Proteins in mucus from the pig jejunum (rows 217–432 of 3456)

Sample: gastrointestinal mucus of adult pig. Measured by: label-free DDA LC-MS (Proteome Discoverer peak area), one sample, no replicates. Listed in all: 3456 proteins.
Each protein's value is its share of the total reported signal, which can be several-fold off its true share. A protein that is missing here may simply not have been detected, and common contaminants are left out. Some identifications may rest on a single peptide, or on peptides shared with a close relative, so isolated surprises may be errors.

217. RPS9 40S ribosomal protein S9 [I3LEX0]  0.078%
218. MVP Major vault protein [I3LQ79]  0.077%
219. HNRNPAB Heterogeneous nuclear ribonucleoprotein A/B isoform b [F1S420]  0.077%
220. TCP1 Uncharacterized protein [F1SB63]  0.077%
221. VCP Transitional endoplasmic reticulum ATPase [A0A480IPJ6]  0.076%
222. RPS18 Small ribosomal subunit protein uS13 [P62272]  0.076%
223. A0A287A4Y3 Ig-like domain-containing protein  0.076%
224. AKR1A1 Aldo-keto reductase family 1 member A1 [P50578]  0.075%
225. RPN1 Dolichyl-diphosphooligosaccharide--protein glycosyltransferase subunit 1 [Q9GMB0]  0.075%
226. HADHA Trifunctional enzyme subunit alpha, mitochondrial [Q29554]  0.075%
227. PEBP1 Uncharacterized protein [F1RKG8]  0.074%
228. PAPSS2 3'-phosphoadenosine 5'-phosphosulfate synthase 2 [K7GRA6]  0.074%
229. LCT Uncharacterized protein [F1S0D7]  0.074%
230. SRSF3 Serine and arginine rich splicing factor 3 [F1RY92]  0.074%
231. UGT1A6 UDP-glucuronosyltransferase [F1SM28]  0.074%
232. RPL15 Ribosomal protein L15 [A0A286ZL65]  0.073%
233. ANXA11 Annexin [F1S2E2]  0.073%
234. PDIA6 Uncharacterized protein [A0A5G2RA90]  0.073%
235. RPL29 Large ribosomal subunit protein eL29 [Q95281]  0.072%
236. ARHGDIB Uncharacterized protein [A0A287B0I3]  0.072%
237. GNB1 G protein subunit beta 1 [A0A287A7Q3]  0.072%
238. ACTR2 Actin related protein 2 [A0A286ZXX3]  0.071%
239. ACTN1 Uncharacterized protein [A0A5G2R6T7]  0.071%
240. RNF123 Ring finger protein 123 [F1SPR6]  0.07%
241. HNRNPL Heterogeneous nuclear ribonucleoprotein L [I3LPU8]  0.069%
242. ATP5PD Uncharacterized protein [A0A287A2Y4]  0.069%
243. RPS3A 40S ribosomal protein S3a [F2Z5C7]  0.069%
244. UQCRC1 Ubiquinol-cytochrome c reductase core protein 1 [F1SKM0]  0.068%
245. RPS2 Ribosomal protein S2 [I3LJ87]  0.068%
246. RPS28 Small ribosomal subunit protein eS28 [Q6QAT1]  0.068%
247. SRSF1 Serine/arginine-rich splicing factor 1 [Q3YLA6]  0.068%
248. RPL6 Large ribosomal subunit protein eL6 [Q2YGT9]  0.068%
249. HADHB Uncharacterized protein [A0A5G2QGJ8]  0.068%
250. PSME1 Proteasome activator complex subunit 1 [A0A5G2QE76]  0.068%
251. PCBP1 Poly(rC) binding protein 1 [I3LEC2]  0.067%
252. RPL13A 60S ribosomal protein L13a [A0A287B929]  0.067%
253. RPS3 Small ribosomal subunit protein uS3 [Q0Z8U2]  0.066%
254. HKDC1 Hexokinase domain containing 1 [A0A286ZQ27]  0.066%
255. GZMA Granzyme A [F1SLN5]  0.066%
256. ASS1 Argininosuccinate synthase 1 [A0A287AK65]  0.066%
257. LOC100738425 Multidrug resistance-associated protein 4 [A0A287AVL4]  0.065%
258. DDX17 DEAD-box helicase 17 [A0A286ZLI8]  0.065%
259. AHNAK Uncharacterized protein [A0A287A608]  0.065%
260. VDAC3 Voltage-dependent anion-selective channel protein 3 [A0A5G2QH97]  0.065%
261. LASP1 LIM and SH3 domain protein 1 [M3VJZ7]  0.064%
262. LOC106504545 SERPIN domain-containing protein [F1SCC9]  0.064%
263. RPL7A 60S ribosomal protein L7a [A0A287BM53]  0.064%
264. ATP5PO ATP synthase subunit O, mitochondrial [A0A2C9F3A3]  0.063%
265. RPL27A 60S ribosomal protein L27a [A0A287AWS4]  0.063%
266. AKR1E2 1,5-anhydro-D-fructose reductase [P82125]  0.063%
267. RPS6 40S ribosomal protein S6 [F2Z5Q6]  0.062%
268. RPL7 Uncharacterized protein [A0A287A8T0]  0.062%
269. A0A075B7I6 Ig-like domain-containing protein  0.062%
270. SLC25A3 Uncharacterized protein [F1SQT3]  0.062%
271. GATD3A Glutamine amidotransferase class 1 domain containing 3 [I3LJ05]  0.061%
272. DDX5 DEAD-box helicase 5 [A0A286ZU00]  0.061%
273. SNRPG Small nuclear ribonucleoprotein G [F2Z5V2]  0.061%
274. HBA Hemoglobin subunit alpha [P01965]  0.061%
275. LGALS4 Galectin-4 [Q29058]  0.06%
276. PRKCSH Glucosidase 2 subunit beta isoform 2 [F1S596]  0.06%
277. EPHX1 Epoxide hydrolase [A0A2C9F385]  0.06%
278. SAR1B Small COPII coat GTPase SAR1B [Q5PYH3]  0.06%
279. RPS5 40S ribosomal protein S5 [F2Z5E6]  0.06%
280. PARK7 DJ-1 protein [Q0R678]  0.059%
281. MPP1 55 kDa erythrocyte membrane protein isoform 1 [K7GP41]  0.058%
282. SSR3 Signal sequence receptor subunit 3 [I3LGD6]  0.057%
283. PRDX3 Uncharacterized protein [A0A5G2QKD9]  0.057%
284. CAT Catalase [F1SGS9]  0.057%
285. PFKP 6-phosphofructokinase [F1RX49]  0.056%
286. SQOR Uncharacterized protein [A0A286ZL94]  0.056%
287. PPA1 Pyrophosphatase (inorganic) 1 [A0A5G2QKC9]  0.056%
288. SMIM24 Uncharacterized protein [A0A287AQ35]  0.056%
289. HNRNPK Heterogeneous nuclear ribonucleoprotein K isoform c [A0A287B646]  0.056%
290. RPS11 Ribosomal protein S11 [F2Z4Y8]  0.056%
291. EEF1G Elongation factor 1-gamma [Q29387]  0.055%
292. ACTN2 Uncharacterized protein [I3LCP0]  0.055%
293. LOC106508184 B30.2/SPRY domain-containing protein [A0A287B9G5]  0.055%
294. ERAP1 Aminopeptidase [K7GLU6]  0.055%
295. ARF4 ADP ribosylation factor 4 [A0A5G2R3T3]  0.055%
296. EEF1D Eukaryotic translation elongation factor 1 delta [A0A287BF97]  0.055%
297. RPL22 60S ribosomal protein L22 [A0A5G2QFP8]  0.054%
298. SFPQ Splicing factor proline and glutamine rich [A0A287A4F2]  0.054%
299. WDR1 WD repeat domain 1 [A0A5G2R8D7]  0.054%
300. DHRS11 Uncharacterized protein [A0A5G2QKV4]  0.053%
301. XPNPEP1 X-prolyl aminopeptidase (Aminopeptidase P) 1, soluble [K9IVF7]  0.053%
302. UBA1 Ubiquitin like modifier activating enzyme 1 [A0A5K1U589]  0.053%
303. MT-CO1 Cytochrome c oxidase subunit 1 [O79876]  0.052%
304. HNRNPA3 Heterogeneous nuclear ribonucleoprotein A3 [F2Z5B4]  0.052%
305. PHB2 Uncharacterized protein [A0A287B037]  0.052%
306. UBE2NL Ubiquitin conjugating enzyme E2 N like (gene/pseudogene) [A0A5G2RGI4]  0.052%
307. COX5B Cytochrome c oxidase subunit 5B, mitochondrial [Q5S3G4]  0.052%
308. GANAB Neutral alpha-glucosidase AB [P79403]  0.052%
309. CCT2 Chaperonin containing TCP1 subunit 2 [F6Q936]  0.052%
310. NDUFB9 NADH:ubiquinone oxidoreductase subunit B9 [K7GSE5]  0.052%
311. SEC61B Protein transport protein Sec61 subunit beta [A0A287BMU4]  0.051%
312. LAD1 Uncharacterized protein [A0A287BSQ4]  0.051%
313. POR NADPH--cytochrome P450 reductase [A0A287BS12]  0.051%
314. DPP4 Dipeptidyl peptidase 4 [P22411]  0.051%
315. CD82 CD82 molecule [A0A286ZXL8]  0.051%
316. GZMH Peptidase S1 domain-containing protein [A0A288CG12]  0.05%
317. GSTO1 Glutathione S-transferase omega-1 [Q9N1F5]  0.05%
318. HNRNPM Heterogeneous nuclear ribonucleoprotein M [A0A287BL93]  0.05%
319. CCT5 Chaperonin containing TCP1 subunit 5 [I3LR32]  0.05%
320. BDH2 3-hydroxybutyrate dehydrogenase 2 [A0A286ZSA7]  0.05%
321. C1QBP Complement C1q binding protein [A0A286ZUP1]  0.049%
322. BTNL2 Butyrophilin like 2 [F1RQ42]  0.049%
323. ZBTB22 Zinc finger and BTB domain containing 22 [A0A287A1Y1]  0.049%
324. CDHR2 Cadherin related family member 2 [A0A5G2RLG3]  0.049%
325. CDC42 Cell division control protein 42 homolog [Q007T2]  0.049%
326. ENPP3 Ectonucleotide pyrophosphatase/phosphodiesterase 3 [K7GMV8]  0.049%
327. SPTBN1 Spectrin beta chain [A0A286ZNC7]  0.049%
328. SLC27A4 Solute carrier family 27 member 4 [F1RR85]  0.049%
329. RPL36A Large ribosomal subunit protein eL42 [P83884]  0.049%
330. SDHA Succinate dehydrogenase [ubiquinone] flavoprotein subunit, mitochondrial [A0A5G2Q7D7]  0.048%
331. GLUD1 Glutamate dehydrogenase 1, mitochondrial [F1SEN2]  0.048%
332. APOA4 Apolipoprotein A-IV [O46409]  0.048%
333. CALM3 Uncharacterized protein [A0A287AHS0]  0.048%
334. PLA2G2A Phospholipase A(2) [A0A286ZJ06]  0.048%
335. MME Neprilysin [A0A287BPD6]  0.048%
336. ALDH3A2 Aldehyde dehydrogenase [F1SDC7]  0.048%
337. NNT NAD(P) transhydrogenase, mitochondrial isoform X1 [F1SMG3]  0.048%
338. NCL Nucleolin [A0A5G2QXD8]  0.048%
339. RRBP1 Ribosome binding protein 1 [A0A5G2QT87]  0.048%
340. RPL23 Large ribosomal subunit protein uL14 [P62831]  0.048%
341. NONO Non-POU domain containing octamer binding [A0A287B3Y2]  0.048%
342. SLA-7 Ig-like domain-containing protein [A0A287BKQ8]  0.047%
343. RPL3 60S ribosomal protein L3 [A0A5G2Q8T9]  0.047%
344. PRDX6 Peroxiredoxin-6 [Q9TSX9]  0.047%
345. COX4I1 Cytochrome c oxidase subunit 4 isoform 1, mitochondrial [I3LER5]  0.047%
346. SH3BGRL3 SH3 domain binding glutamate rich protein like 3 [A0A5G2QTG5]  0.047%
347. STIP1 Stress induced phosphoprotein 1 [A0A287A0Q8]  0.047%
348. PGM2 Phosphoglucomutase 2 [F1S4K7]  0.047%
349. DDX39B Spliceosome RNA helicase DDX39B [Q29024]  0.046%
350. HSPB1 Heat shock protein beta-1 [Q5S1U1]  0.046%
351. RPS8 40S ribosomal protein S8 [F2Z5F5]  0.046%
352. MYO1D Myosin ID [A0A287ARN5]  0.046%
353. CROT Uncharacterized protein [A0A286ZT09]  0.045%
354. PHB Prohibitin [F2Z543]  0.044%
355. ACTR3 Actin related protein 3 [A0A286ZIH7]  0.044%
356. KHDRBS1 KH RNA binding domain containing, signal transduction associated 1 [I3LP11]  0.044%
357. RPS15A Ribosomal protein S15a [A0A287A014]  0.043%
358. CLCA4 Chloride channel accessory 4 [F1S4D0]  0.043%
359. FIS1 Mitochondrial fission 1 protein [A0A287ADK7]  0.043%
360. CCT4 T-complex protein 1 subunit delta [F1SQN1]  0.043%
361. IQGAP1 IQ motif containing GTPase activating protein 1 [F1RMJ4]  0.043%
362. Jup Junction plakoglobin [Q8WNW3]  0.043%
363. RPL35 Large ribosomal subunit protein uL29 [Q29361]  0.042%
364. LOC100736850 B30.2/SPRY domain-containing protein [F1RVU7]  0.042%
365. EIF4A1 Eukaryotic translation initiation factor 4A1 [A0A287A8V1]  0.042%
366. EIF4A2 Eukaryotic translation initiation factor 4A2 [F6Q8Z7]  0.042%
367. NDUFA10 NADH dehydrogenase [ubiquinone] 1 alpha subcomplex subunit 10, mitochondrial [F1SIS9]  0.042%
368. SEC61A1 SEC61 translocon alpha 1 subunit [I3LD13]  0.042%
369. RAP1B RAP1B, member of RAS oncogene family [A0A287B931]  0.042%
370. TPM3 Tropomyosin alpha-3 chain [A0A5G2RA93]  0.042%
371. LETM1 Leucine zipper and EF-hand containing transmembrane protein 1 [K7GSE0]  0.042%
372. BRI3BP BRI3 binding protein [A0A287ATJ5]  0.042%
373. DDOST Dolichyl-diphosphooligosaccharide--protein glycosyltransferase 48 kDa subunit [A0A287AGM8]  0.042%
374. CTNNA1 Catenin alpha 1 [A0A5G2R7Z4]  0.042%
375. PRDX2 Peroxiredoxin-2 [F1SDX9]  0.041%
376. BCAP31 B cell receptor associated protein 31 [F1S2A8]  0.041%
377. PLIN3 Perilipin [A0A287BN49]  0.041%
378. HSDL1 Hydroxysteroid dehydrogenase like 1 [A0A286ZT08]  0.041%
379. ACY1 Aminoacylase-1 [A0A287B8H8]  0.041%
380. NAALADL1 N-acetylated alpha-linked acidic dipeptidase like 1 [F1RQT1]  0.041%
381. CCT3 T-complex protein 1 subunit gamma [A0A287AMZ2]  0.041%
382. SET Uncharacterized protein [A0A5G2QKJ5]  0.041%
383. GPA33 Glycoprotein A33 [A0A5G2R872]  0.041%
384. RPS20 40S ribosomal protein S20 [A0A287BQP4]  0.041%
385. HNRNPH2 Heterogeneous nuclear ribonucleoprotein H2 [A0A286ZWW2]  0.041%
386. HINT1 Histidine triad nucleotide binding protein 1 [F1RKI3]  0.041%
387. COPB2 Coatomer subunit beta' [F1SL54]  0.041%
388. ARPC3 Actin-related protein 2/3 complex subunit 3 [A0A287ALZ4]  0.041%
389. HSD17B4 Hydroxysteroid 17-beta dehydrogenase 4 [I3LEF8]  0.041%
390. GFPT1 Glutamine--fructose-6-phosphate transaminase 1 [F1SPM6]  0.041%
391. SPTAN1 Spectrin alpha, non-erythrocytic 1 [F1RR78]  0.041%
392. CASP6 Caspase 6 [A0A5G2QXI3]  0.04%
393. NDUFS5 Uncharacterized protein [F1SV23]  0.04%
394. VAPB Vesicle-associated membrane protein-associated protein B [A0A287B186]  0.04%
395. RPL32 Large ribosomal subunit protein eL32 [Q6QAT0]  0.04%
396. PPP2R1A Serine/threonine-protein phosphatase 2A 65 kDa regulatory subunit A alpha isoform [P54612]  0.04%
397. HSD17B11 Hydroxysteroid 17-beta dehydrogenase 11 [A0A5G2QNX0]  0.04%
398. RPLP1 60S acidic ribosomal protein P1 [F1SIT7]  0.04%
399. EPHX2 Bifunctional epoxide hydrolase 2 [F1RJS3]  0.04%
400. GOT2 Aspartate aminotransferase [A0A287A044]  0.039%
401. BPNT1 3'(2'), 5'-bisphosphate nucleotidase 1 [A0A287A722]  0.039%
402. MYO1B Myosin IB [A0A5G2QDQ8]  0.039%
403. RACK1 Small ribosomal subunit protein RACK1 [P63246]  0.039%
404. RPS15 40S ribosomal protein S15 [A0A287AMU5]  0.039%
405. ME2 Malic enzyme 2 [A0A286ZNS2]  0.038%
406. TAGLN Transgelin [A0A286ZT82]  0.038%
407. CLDN3 Uncharacterized protein [A0A5G2QJG3]  0.038%
408. ITLN2 Intelectin 2 [A0A287AW99]  0.038%
409. PPIA Peptidyl-prolyl cis-trans isomerase A [P62936]  0.038%
410. ACO1 Aconitase 1 [A0A287BQT2]  0.038%
411. NDRG1 N-myc downstream regulated 1 [A0A287BKE2]  0.038%
412. HSD17B12 Hydroxysteroid 17-beta dehydrogenase 12 [I3LE12]  0.037%
413. RPL12 Uncharacterized protein [A0A5G2R7M9]  0.037%
414. CTBP2 C-terminal binding protein 2 [A0A287AIK8]  0.037%
415. RPL26L1 60S ribosomal protein L26-like 1 isoform X1 [F2Z5N5]  0.037%
416. TAGLN2 Uncharacterized protein [A0A287AK21]  0.037%
417. SERBP1 Plasminogen activator inhibitor 1 RNA-binding protein isoform 1 [F1S827]  0.037%
418. TRIM31 Uncharacterized protein [F1RYH5]  0.037%
419. ILF3 Interleukin enhancer binding factor 3 [K7GL83]  0.037%
420. RPS25 40S ribosomal protein S25 [F2Z5G8]  0.036%
421. GNB4 G protein subunit beta 4 [A0A287A365]  0.036%
422. HSPA4 Heat shock protein family A (Hsp70) member 4 [A0A287B6J6]  0.036%
423. PA2G4 Proliferation-associated 2G4 [A0A286ZYQ6]  0.036%
424. CYC1 Cytochrome c1 [A0A287AZF9]  0.036%
425. CRYL1 Lambda-crystallin homolog [A0A287B6X3]  0.036%
426. ETFB Electron transfer flavoprotein subunit beta [A0A5G2R0H0]  0.036%
427. SSR1 Uncharacterized protein [A0A5G2QP96]  0.036%
428. CAMK2D Calcium/calmodulin-dependent protein kinase type II subunit delta [Q95266]  0.036%
429. ALDH6A1 Aldehyde dehydrogenase 6 family member A1 [A0A5G2RA17]  0.036%
430. ACOX1 Acyl-coenzyme A oxidase [A0A287A7S9]  0.036%
431. RPS27 40S ribosomal protein S27 [A0A287BF06]  0.035%
432. SSB Lupus La protein [F1S1V1]  0.035%